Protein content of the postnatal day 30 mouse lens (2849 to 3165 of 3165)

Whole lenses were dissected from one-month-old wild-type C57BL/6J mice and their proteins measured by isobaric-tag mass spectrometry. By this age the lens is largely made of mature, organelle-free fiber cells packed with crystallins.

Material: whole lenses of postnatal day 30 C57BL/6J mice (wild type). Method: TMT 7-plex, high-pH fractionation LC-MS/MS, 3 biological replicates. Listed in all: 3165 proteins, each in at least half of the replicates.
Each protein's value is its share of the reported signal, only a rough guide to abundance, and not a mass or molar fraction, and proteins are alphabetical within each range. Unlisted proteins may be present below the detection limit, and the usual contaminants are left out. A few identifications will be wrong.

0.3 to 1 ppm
Abcd3
Abhd12
Acot6
Afg2a
Agpat1
Agps
Ak4
Akap13
Anapc4
Ankfy1
Apoo
Arfgef1
Arhgdib
Arhgef2
Armt1
Asah1
Atg12
Atp6v0a1
Bcas3
Bcs1l
C2cd2l
Ccdc6
Ccndbp1
Ccz1
Cd34
Cdc42bpa
Cdkn1b
Cdkn2aip
Chchd4
Chmp7
Ciao2b
Ciao3
Cks1b
Cluh
Cmtr1
Cnot2
Cog6
Cog7
Commd1
Commd4
Commd5
Coq9
Cplx2
Crabp2
Ctbs
Ctc1
Ctdp1
Ctnnal1
Ctsc
Cttnbp2nl
Cux1
Dap3
Ddr1
Dennd6a
Dffa
Dhps
Dip2a/Dip2b
Dnajc10
Dnm3
Dock1
Dph5
Dpp9
Dpy19l1
Dsp
Edc3
Eef1akmt2
Eepd1
Egln1
Eif4e2
Elac2
Eloa
Emc2
Emc7
Epb41l4a
Erap1
Erbin
Erlec1
Esyt1
Esyt2
Evl
Exoc2
Exoc8
Exosc10
Exosc5
Exosc6
Exosc9
Fbxo3
Fbxw8
Fga
Fgb
Fgfr3
Foxo3
Ftsj3
Galns
Gap43
Gba1
Gcat
Gfer
Gid8
Grb10
Gstk1
Gtf2e2
Gtf3c5
Hat1
Hdhd3
Hgh1
Hif1an
Ift122
Ift27
Ikbkb
Impact
Ints1
Ints12
Irf2bpl
Kcmf1
Kct2
Lars2
Lhpp
Limd1
Lmf2
Mab21l1
Mad2l1
Map1a/Map1b
Map3k4
Mcam
Mcl1
Mdp1
Mest
Mettl16
Mff
Mfn1
Mkrn2
Mme
Mrpl28
Mrpl3
Mrpl44
Mrps27
Mrps31
Myo9b
Ndufab1
Nf1
Ngly1
Nmd3
Nme3
Nol9
Nubp2
Nup107
Nup188
Nup85
Nynrin
Pacs1
Papss1
Parg
Pck2
Pcyt1a
Pdxp
Pex39
Pex5
Pgap1
Phax
Pi4k2a
Pik3c3/Ttc3
Pik3r4
Pnpla2
Pofut1
Pogz
Pold2
Polr2j
Ppp2r5a
Prune1
Ptcd3
Pus7
Q9CWU4, UPF0690 protein C1orf52 homolog
Qtrt1
Rabggtb
Rad50
Rars2
Rbm5
Rfc1
Rfk
Rmc1
Rmdn1
Rnaset2a
Rnf14
Rpap1
Rpp30
Rrp1
Scyl1
Sdf2
Sdf4
Sec14l1
Sh3bgrl2
Sike1
Slc25a24
Slc35b2
Slc4a1
Smarcd1
Smpd4
Snapin
Sos1
Spag7
Sppl2a
Sqor
Stx18
Stx3
Stx6
Suco
Sumf1
Swap70
Tagln3
Taok1
Tbc1d13
Tbc1d23
Tprg1l
Tra2a
Trappc11
Trappc12
Trappc9
Trip13
Trit1
Trmt5
Trmt6
Tspan14
Tsr1
Tubgcp3
Txn2
Ube4a
Ubl7
Ublcp1
Ubr1
Ubr2
Ubxn7
Unc45a
Uqcc2
Use1
Vps50
Washc3
Wdr5
Xpnpep3
Ylpm1
Zc3h14
Zc3h18
Zc3hc1
Znf598

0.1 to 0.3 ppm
Abtb2
Adam17
Aldh1l1
Aqr
Ascc2
Atxn3
C3
Calb2
Cbl
Ccdc88a
Cox6a1
Cpe
Crppa
Cyb5r4
Cybc1
Ddx18
Dido1
Dr1
Flrt2
Fnbp1l
Gcg
Gga3
Golga3
Gtf2a1
Habp4
Hddc2
Heatr6
Ift140
Ift22
Lrrfip2
Lrsam1
Med10
Mon2
Ndel1
Niban1
Pank3
Parn
Pbrm1
Pi4ka
Pja2
Plcg1
Plekhg5
Ppp1r10
Ppp1r9b
Prim2
Prpf38a
R3hcc1
Ripk1
Rpain
Rprd1a
Rrp12
Rrp9
Serpina1b
Shq1
Smarcad1
Spats2
Srgap2
Syvn1
Tex10
Tmem214
Tom1l2
Uevld
Utp3
Virma
Vps37a
Wdr43
Xpo6
Zer1
Zmym2

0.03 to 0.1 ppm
Bag4
COA4
Nbn
Q91WD4, UPF0415 protein C7orf25 homolog